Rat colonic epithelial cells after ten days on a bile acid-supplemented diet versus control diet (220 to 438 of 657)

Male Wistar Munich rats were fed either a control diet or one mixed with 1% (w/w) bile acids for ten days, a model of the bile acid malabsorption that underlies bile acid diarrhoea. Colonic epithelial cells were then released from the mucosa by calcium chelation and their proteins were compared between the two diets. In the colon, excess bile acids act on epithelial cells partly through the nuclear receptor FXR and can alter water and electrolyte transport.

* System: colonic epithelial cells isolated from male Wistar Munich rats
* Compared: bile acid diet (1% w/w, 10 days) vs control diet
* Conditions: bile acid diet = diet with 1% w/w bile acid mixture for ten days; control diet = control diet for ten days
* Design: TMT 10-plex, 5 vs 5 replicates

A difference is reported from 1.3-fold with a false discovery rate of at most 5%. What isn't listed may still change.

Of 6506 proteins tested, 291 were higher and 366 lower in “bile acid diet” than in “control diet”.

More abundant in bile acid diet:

| gene | accession | name | fold change | q |
| --- | --- | --- | --- | --- |
| Wdr75 | A0A0G2K9A7 | Protein Wdr75 | 1.4× | 0.02 |
| Ncapg | D3ZD72 | Protein Ncapg | 1.4× | 0.008 |
| Mphosph10 | B1WBW0 | U3 small nucleolar ribonucleoprotein protein MPP10 | 1.4× | 0.01 |
| Eef1b2 | A6IPG1 | Elongation factor 1-beta | 1.4× | 0.02 |
| Fbln1 | D3ZQ25 | Fibulin-1 | 1.4× | 0.02 |
| Iqgap3 | D3ZCS4 | Protein Iqgap3 | 1.4× | 0.01 |
| Tf | A0A0G2QC06 | Serotransferrin | 1.4× | 0.008 |
| Ssr3 | Q08013 | Translocon-associated protein subunit gamma | 1.4× | 0.02 |
| Cdk2ap1 | B0BN48 | Cyclin-dependent kinase 2-associated protein | 1.4× | 0.02 |
| Jchain | G3V6G1 | Immunoglobulin joining chain | 1.4× | 0.007 |
| Cdk1 | P39951 | Cyclin-dependent kinase 1 | 1.4× | 0.008 |
| Zdhhc23 | Q76IC6 | Palmitoyltransferase ZDHHC23 | 1.4× | 0.01 |
| Fcna | Q5M8B4 | Ficolin (Collagen/fibrinogen domain containing) 1 | 1.4× | 0.009 |
| Naa40 | D3ZZQ5 | Protein Naa40 | 1.4× | 0.02 |
| Wdr3 | D4A106 | Protein Wdr3 | 1.4× | 0.008 |
| Mb21d1 | A0A0G2JVC4 | Protein Mb21d1 | 1.4× | 0.01 |
| Wdr36 | M0RAY7 | Protein Wdr36 | 1.4× | 0.02 |
| Lrrc59 | Q5RJR8 | Leucine-rich repeat-containing protein 59 | 1.4× | 0.01 |
| Hsd17b7 | A0A0H2UHB1 | 3-keto-steroid reductase | 1.4× | 0.01 |
| Egf | P07522 | Pro-epidermal growth factor | 1.4× | 0.01 |
| Emc7 | D3ZQL1 | Protein Emc7 | 1.4× | 0.008 |
| Cd302 | F1LQ10 | CD302 antigen | 1.4× | 0.009 |
| Mbd3 | B2RZ64 | Mbd3 protein | 1.4× | 0.01 |
| Rif1 | A0A0G2KB73 | Protein Rif1 | 1.4× | 0.008 |
| Tomm5 | A0A1B0GWY3 | Protein Tomm5 | 1.4× | 0.01 |
| Rcn2 | Q62703 | Reticulocalbin-2 | 1.4× | 0.02 |
| Slc25a4 | Q05962 | ADP/ATP translocase 1 | 1.4× | 0.007 |
| Sec61b | B2RZD1 | Protein Sec61b | 1.4× | 0.01 |
| Far1 | A0A096MJW2 | Fatty acyl-CoA reductase | 1.4× | 0.01 |
| Itih1 | B2RYM3 | Inter-alpha trypsin inhibitor, heavy chain 1 (Predicted), isoform CRA_a | 1.4× | 0.01 |
| Smpdl3b | Q4V7D9 | Protein Smpdl3b | 1.4× | 0.01 |
| Ddx54 | D3ZHY6 | Protein Ddx54 | 1.4× | 0.01 |
| Abt1 | Q4KLM5 | Activator of basal transcription 1 | 1.4× | 0.01 |
| Ca3 | P14141 | Carbonic anhydrase 3 | 1.4× | 0.05 |
| Utp18 | D3ZNH2 | Protein Utp18 | 1.4× | 0.007 |
| Pcyox1l | B5DEI0 | Pcyox1l protein | 1.4× | 0.009 |
| Cdc27 | Q4V8A2 | Cell division cycle protein 27 homolog | 1.4× | 0.01 |
| Retreg1 | Q5FVM3 | Reticulophagy regulator 1 | 1.4× | 0.01 |
| Ccna2 | G3V802 | Cyclin A2, isoform CRA_b | 1.4× | 0.05 |
| Ddx18 | Q5XHY0 | DEAD (Asp-Glu-Ala-Asp) box polypeptide 18 | 1.4× | 0.01 |
| Tmem68 | D3ZF19 | Protein Tmem68 | 1.4× | 0.05 |
| Nop2 | D4ACW1 | Protein Nop2 | 1.4× | 0.007 |
| Psip1 | F1SW39 | PC4 and SFRS1 interacting protein 1 | 1.4× | 0.02 |
| Prkcb | P68403 | Protein kinase C beta type | 1.4× | 0.05 |
| Nol7 | D3ZAQ6 | Protein Nol7 | 1.4× | 0.01 |
| Nsa2 | Q2I0Y6 |  | 1.4× | 0.01 |
| Wdhd1 | D3ZN63 | Protein Wdhd1 | 1.4× | 0.02 |
| Zfp281 | A0A0G2K3M5 | Protein Zfp281 | 1.4× | 0.02 |
| Tusc3 | A0A0G2KAE2 | Protein Tusc3 | 1.4× | 0.01 |
| Kng2 | Q5PQU1 | Kininogen 1 | 1.4× | 0.02 |
| Nop14 | A0A0G2K0Z9 | Protein Nop14 | 1.4× | 0.007 |
| Nxpe5 | D3ZUN6 | Uncharacterized protein | 1.4× | 0.01 |
| Acsl5 | Q6IN15 | Acyl-CoA synthetase long-chain family member 5 | 1.4× | 0.008 |
| Rac2 | Q5U1Y2 | Protein Rac2 | 1.4× | 0.01 |
| Lpcat3 | Q5FVN0 | Lysophospholipid acyltransferase 5 | 1.4× | 0.01 |
| A1m | Q63041 | Alpha-1-macroglobulin | 1.4× | 0.03 |
| Fkbp11 | G3V7V5 | ADP-ribosylation factor 3 | 1.4× | 0.01 |
| Fam8a1 | D4ACR7 | Protein Fam8a1 | 1.4× | 0.02 |
| Pwp2 | D3ZV54 | Protein Pwp2 | 1.4× | 0.01 |
| Cd177 | D3ZCH9 | Protein Cd177 | 1.4× | 0.008 |
| Cyp20a1 | F1LSK6 | Cytochrome P450 20A1 | 1.4× | 0.008 |
| Aacs | Q9JMI1 | Acetoacetyl-CoA synthetase | 1.4× | 0.007 |
| Ccnk | A1L1L5 | Ccnk protein | 1.4× | 0.03 |
| Ccdc86 | Q5XIB5 | Coiled-coil domain-containing protein 86 | 1.4× | 0.01 |
| Nol6 | A0A0G2QC27 | Protein Nol6 | 1.4× | 0.01 |
| Gnpat | Q9ES71 | Dihydroxyacetone phosphate acyltransferase | 1.4× | 0.01 |
| Pes1 | Q3B8N8 | Pescadillo homolog | 1.4× | 0.007 |
| Chaf1a | M0R3S3 | Protein Chaf1a | 1.4× | 0.009 |
| Ercc6l | D4A0G9 | Protein Ercc6l | 1.4× | 0.01 |
| Wdr43 | G3V920 | Protein Wdr43 | 1.4× | 0.01 |
| Top1 | Q9WUL0 | DNA topoisomerase 1 | 1.4× | 0.02 |
| Sdf2l1 | D4A9Y0 | Protein Sdf2l1 | 1.4× | 0.02 |
| Uhrf2 | D3ZK36 | Protein Uhrf2 | 1.4× | 0.02 |
| Smc6 | D4AB26 | Protein Smc6 | 1.4× | 0.04 |
| Smc2 | D4A5Q2 | Structural maintenance of chromosomes protein | 1.4× | 0.007 |
| Chaf1b | Q4V8B4 | Chromatin assembly factor 1, subunit B (P60) | 1.4× | 0.02 |
| Sp2 | B5DEH3 | Protein Sp2 | 1.4× | 0.02 |
| Ppib | P24368 | Peptidyl-prolyl cis-trans isomerase B | 1.4× | 0.008 |
| Tecr | Q64232 | Very-long-chain enoyl-CoA reductase | 1.4× | 0.008 |
| Satb2 | D3ZJ19 | DNA-binding protein SATB | 1.3× | 0.01 |
| Ing4 | A1L130 | Inhibitor of growth protein | 1.3× | 0.008 |
| Fam3b | A0A096MJ41 | Protein Fam3b | 1.3× | 0.007 |
| Nol11 | A0A0G2K1A9 | Protein Nol11 | 1.3× | 0.01 |
| Zfp609 | D4ACN4 | Protein Zfp609 | 1.3× | 0.05 |
| RGD1562319 | F1M059 | Protein RGD1562319 | 1.3× | 0.01 |
| Junb | A0A0G2JSY8 |  | 1.3× | 0.02 |
| Plch1 | A0A096MJW8 | Phosphoinositide phospholipase C | 1.3× | 0.01 |
| Cebpg | P26801 | CCAAT/enhancer-binding protein gamma | 1.3× | 0.05 |
| Derl1 | F7FNS3 | Derlin | 1.3× | 0.02 |
| Yeats4 | B2RYE9 | Protein Yeats4 | 1.3× | 0.01 |
| Tinagl1 | Q4V8N0 | Lipocalin 7, isoform CRA_a | 1.3× | 0.009 |
| Basp1 | Q05175 | Brain acid soluble protein 1 | 1.3× | 0.04 |
| Clptm1 | B2RYF6 | Cleft lip and palate associated transmembrane protein 1 | 1.3× | 0.008 |
| Timm17a | O35092 | Mitochondrial import inner membrane translocase subunit Tim17-A | 1.3× | 0.02 |
| Ass1 | P09034 | Argininosuccinate synthase | 1.3× | 0.01 |
| Dnajc10 | Q498R3 | DnaJ homolog subfamily C member 10 | 1.3× | 0.008 |
| Vapb | Q9Z269 | Vesicle-associated membrane protein-associated protein B | 1.3× | 0.01 |
| Rrp12 | M0R3M8 | Protein Rrp12 | 1.3× | 0.008 |
| Grsf1 | F1LRK4 | Protein Grsf1 | 1.3× | 0.01 |
| Plg | Q01177 | Plasminogen | 1.3× | 0.04 |
| Utp20 | F1LXT3 | Protein Utp20 | 1.3× | 0.008 |
| Ddx27 | B1H269 | Ddx27 protein | 1.3× | 0.007 |
| Dhx37 | D4A1R0 | Protein Dhx37 | 1.3× | 0.009 |
| Dnajb11 | Q6TUG0 | DnaJ homolog subfamily B member 11 | 1.3× | 0.01 |
| LOC103692579 | A0A0G2JX30 | Protein Atad2b | 1.3× | 0.01 |
| Smarcc1 | A0A0G2K9D6 | Protein Smarcc1 | 1.3× | 0.01 |
| Reep6 | Q5XI60 | Receptor expression-enhancing protein 6 | 1.3× | 0.01 |
| Phf6 | D3ZQV8 | Protein LOC103690175 | 1.3× | 0.008 |
| Sec62 | Q7TP42 | Translocation protein SEC62 | 1.3× | 0.02 |
| Mboat1 | F1LV18 | Protein Mboat1 | 1.3× | 0.02 |

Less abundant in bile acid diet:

| gene | accession | protein name | fold change | q |
| --- | --- | --- | --- | --- |
| Casp7 | O88550 | Caspase 7 | 1.5× | 0.007 |
| Adssl1 | M0R629 | Adenylosuccinate synthetase isozyme 1 | 1.5× | 0.03 |
| Abat | P50554 | 4-aminobutyrate aminotransferase, mitochondrial | 1.5× | 0.01 |
| Bpnt1 | A0A0G2K0V3 | 3'(2'),5'-bisphosphate nucleotidase 1 | 1.5× | 0.007 |
| Padi4 | O88807 | Protein-arginine deiminase type-4 | 1.5× | 0.008 |
| Ech1 | Q62651 | Delta(3,5)-Delta(2,4)-dienoyl-CoA isomerase, mitochondrial | 1.5× | 0.007 |
| LOC687508 | M0R5K3 | Protein Cox7a1 | 1.5× | 0.01 |
| Txn | P11232 | Thioredoxin | 1.5× | 0.007 |
| Pdxk | O35331 | Pyridoxal kinase | 1.5× | 0.01 |
| Scgb1a1 | P17559 | Uteroglobin | 1.5× | 0.009 |
| Fuom | D4ACG8 | Protein Fuom | 1.5× | 0.01 |
| LOC100361913 | D3ZE02 | Protein LOC100361913 | 1.5× | 0.01 |
| Fn3krp | B2RYN1 | Fructosamine-3-kinase-related protein | 1.5× | 0.007 |
| Gm2a | Q6IN37 | GM2 ganglioside activator | 1.5× | 0.008 |
| Tpi1 | P48500 | Triosephosphate isomerase | 1.5× | 0.01 |
| Acsf2 | Q499N5 | Medium-chain acyl-CoA ligase ACSF2, mitochondrial | 1.5× | 0.007 |
| Padi2 | F1LPA6 | Peptidyl arginine deiminase, type II, isoform CRA_a | 1.5× | 0.008 |
| Carhsp1 | Q9WU49 | Calcium-regulated heat stable protein 1 | 1.5× | 0.01 |
| Fuca1 | A0A0G2JSJ8 | Fucosidase, alpha-L-1, tissue, isoform CRA_a | 1.5× | 0.01 |
| Enpp5 | P84039 | Ectonucleotide pyrophosphatase/phosphodiesterase family member 5 | 1.5× | 0.007 |
| Casp1 | P43527 | Caspase-1 | 1.5× | 0.007 |
| Aldh1b1 | G3V7I5 | Aldehyde dehydrogenase X, mitochondrial | 1.5× | 0.008 |
| Park7 | O88767 | Parkinson disease protein 7 homolog | 1.5× | 0.01 |
| Capn2 | Q07009 | Calpain-2 catalytic subunit | 1.5× | 0.007 |
| Rnpep | G3V6V1 | Aminopeptidase B | 1.5× | 0.01 |
| Fuca2 | Q6AYS4 | Plasma alpha-L-fucosidase | 1.5× | 0.01 |
| Rbbp9 | O88350 | Serine hydrolase RBBP9 | 1.5× | 0.01 |
| Gpt | P25409 | Alanine aminotransferase 1 | 1.5× | 0.01 |
| Wfdc2 | Q8CHN3 | WAP four-disulfide core domain protein 2 | 1.5× | 0.02 |
| LOC688286 | M0R6H1 | Protein LOC688286 | 1.5× | 0.007 |
| Sh3bgrl2 | A0A0G2K8I0 | SH3 domain-binding glutamic acid-rich-like protein | 1.5× | 0.01 |
| Oas1a | Q5MYW5 | 2'-5' oligoadenylate synthetase 1G | 1.5× | 0.007 |
| Glipr2 | F1M5V2 | Protein Glipr2 | 1.5× | 0.007 |
| Adh7 | G3V7J9 | Alcohol dehydrogenase class 4 mu/sigma chain | 1.5× | 0.01 |
| Gsta2 | P04903 | Glutathione S-transferase alpha-2 | 1.5× | 0.01 |
| Hibadh | P29266 | 3-hydroxyisobutyrate dehydrogenase, mitochondrial | 1.5× | 0.007 |
| Mtap | A0A0G2K583 | S-methyl-5'-thioadenosine phosphorylase | 1.5× | 0.01 |
| Agr3 | D3ZIF1 | Protein Agr3 | 1.4× | 0.009 |
| Phpt1 | D3ZP47 | Phosphohistidine phosphatase 1 (Predicted), isoform CRA_a | 1.4× | 0.01 |
| Rbks | D3ZVU4 | Ribokinase | 1.4× | 0.01 |
| Coasy | Q5XIA5 | Coenzyme A synthase | 1.4× | 0.007 |
| Mpi | Q68FX1 | Mannose-6-phosphate isomerase | 1.4× | 0.02 |
| Cbr1 | M0R3X6 | Carbonyl reductase | 1.4× | 0.03 |
| Retnlb | Q6DV77 | Protein Retnlb | 1.4× | 0.02 |
| Q38PG1 | Q38PG1 | AHNAK 1 | 1.4× | 0.007 |
| Hddc3 | D4A500 | HD domain containing 3 (Predicted), isoform CRA_b | 1.4× | 0.009 |
| Ifi47 | F1MAC0 | Protein Ifi47 | 1.4× | 0.007 |
| Glod4 | Q5I0D1 | Glyoxalase domain-containing protein 4 | 1.4× | 0.01 |
| Pygl | P09811 | Glycogen phosphorylase, liver form | 1.4× | 0.008 |
| Mbnl2 | F2Z3T4 | Muscleblind-like protein 2 | 1.4× | 0.007 |
| RGD1310819 | D3ZBU7 | Protein RGD1310819 | 1.4× | 0.007 |
| St3gal1 | E9PSJ1 | Protein St3gal1 | 1.4× | 0.01 |
| Lipa | Q64194 | Lysosomal acid lipase/cholesteryl ester hydrolase | 1.4× | 0.01 |
| Txndc17 | B0K010 | Protein Txndc17 | 1.4× | 0.02 |
| Ddx60 | A0A0G2K744 | Protein Ddx60 | 1.4× | 0.02 |
| Nhlrc3 | D4A2F6 | Protein Nhlrc3 | 1.4× | 0.007 |
| Nme3 | Q99NI1 | Nucleoside diphosphate kinase | 1.4× | 0.01 |
| Ang2 | Q5GAM5 | Angiogenin ribonuclease 2 | 1.4× | 0.04 |
| Gusb | F1LQQ8 | Beta-glucuronidase | 1.4× | 0.007 |
| Unc5b | F1LNE2 | Netrin receptor UNC5B | 1.4× | 0.01 |
| Qdpr | P11348 | Dihydropteridine reductase | 1.4× | 0.01 |
| Rmdn3 | Q66H15 | Regulator of microtubule dynamics protein 3 | 1.4× | 0.007 |
| Gpx1 | P04041 | Glutathione peroxidase 1 | 1.4× | 0.007 |
| Vwa5a | A0A0H2UH90 | von Willebrand factor A domain-containing protein 5A | 1.4× | 0.007 |
| Dfna5 | F1MAG0 | Protein Dfna5 | 1.4× | 0.01 |
| Gclc | P19468 | Glutamate--cysteine ligase catalytic subunit | 1.4× | 0.01 |
| Esd | B0BNE5 | S-formylglutathione hydrolase | 1.4× | 0.01 |
| Nudt5 | A0A140TAD1 | ADP-sugar pyrophosphatase | 1.4× | 0.01 |
| Ptgr2 | Q5BK81 | Prostaglandin reductase 2 | 1.4× | 0.02 |
| Lta4h | P30349 | Leukotriene A-4 hydrolase | 1.4× | 0.01 |
| Dstn | Q7M0E3 | Destrin | 1.4× | 0.01 |
| Ddx4 | Q64060 | Probable ATP-dependent RNA helicase DDX4 | 1.4× | 0.009 |
| Lgals3 | A0A0G2JXN6 | Galectin | 1.4× | 0.007 |
| Oas1k | Q5MYX2 | 2 '-5 ' oligoadenylate synthetase 1K | 1.4× | 0.007 |
| Fam160a1 | M0R5L5 | Protein Fam160a1 | 1.4× | 0.01 |
| Pygb | P53534 | Glycogen phosphorylase, brain form | 1.4× | 0.008 |
| Ttc38 | D4ACL2 | Protein Ttc38 | 1.4× | 0.01 |
| Smpdl3a | Q641Z7 | Cyclic GMP-AMP phosphodiesterase SMPDL3A | 1.4× | 0.02 |
| Gstm1 | P04905 | Glutathione S-transferase Mu 1 | 1.4× | 0.02 |
| Rida | P52759 | 2-iminobutanoate/2-iminopropanoate deaminase | 1.4× | 0.01 |
| Akr1c9 | P23457 | 3-alpha-hydroxysteroid dehydrogenase | 1.4× | 0.01 |
| Hint1 | P62959 | Adenosine 5'-monophosphoramidase HINT1 | 1.4× | 0.02 |
| Cldn4 | Q5XIT8 | Claudin | 1.4× | 0.03 |
| Akr1a1 | P51635 | Aldo-keto reductase family 1 member A1 | 1.4× | 0.01 |
| Ctsb | Q6IN22 | Cathepsin B | 1.4× | 0.009 |
| Crk | Q63768 | Adapter molecule crk | 1.4× | 0.008 |
| Sord | P27867 | Sorbitol dehydrogenase | 1.4× | 0.03 |
| Ahcyl2 | D3ZWL6 | Adenosylhomocysteinase | 1.4× | 0.01 |
| Pck1 | P07379 | Phosphoenolpyruvate carboxykinase, cytosolic [GTP] | 1.4× | 0.01 |
| Aprt | P36972 | Adenine phosphoribosyltransferase | 1.4× | 0.01 |
| Ak3 | Q6P2A5 | GTP:AMP phosphotransferase AK3, mitochondrial | 1.4× | 0.007 |
| Prkar1b | P81377 | cAMP-dependent protein kinase type I-beta regulatory subunit | 1.4× | 0.01 |
| Pycr3 | Q5PQJ6 | Pyrroline-5-carboxylate reductase 3 | 1.4× | 0.02 |
| Vcl | A0A0G2K8V2 | Vinculin | 1.4× | 0.007 |
| Tsta3 | G3V762 | Protein Tsta3 | 1.4× | 0.01 |
| Abhd14b | Q6DGG1 | Putative protein-lysine deacylase ABHD14B | 1.4× | 0.007 |
| Mdh1 | O88989 | Malate dehydrogenase, cytoplasmic | 1.4× | 0.03 |
| Mat2b | Q5U2R0 | Methionine adenosyltransferase 2 subunit beta | 1.4× | 0.03 |
| Tmem65 | A1L1L9 | RGD1563224 protein | 1.4× | 0.007 |
| Niban2 | B4F7E8 | Protein Niban 2 | 1.4× | 0.007 |
| Fah | P25093 | Fumarylacetoacetase | 1.4× | 0.02 |
| Ifi30 | Q499T2 | Gamma-interferon-inducible lysosomal thiol reductase | 1.4× | 0.03 |
| Slc16a3 | O35910 | Monocarboxylate transporter 4 | 1.4× | 0.02 |
| Galk2 | Q5XIG6 | N-acetylgalactosamine kinase | 1.4× | 0.008 |
| Pdcd6 | G3V7W1 | Programmed cell death protein 6 | 1.4× | 0.009 |
| Alad | P06214 | Delta-aminolevulinic acid dehydratase | 1.4× | 0.01 |
| Mettl26 | Q497C3 | Methyltransferase-like 26 | 1.4× | 0.01 |
| Ctsc | P80067 | Dipeptidyl peptidase 1 | 1.4× | 0.02 |
| Tbc1d2 | B5DFA1 | TBC1 domain family member 2A | 1.4× | 0.007 |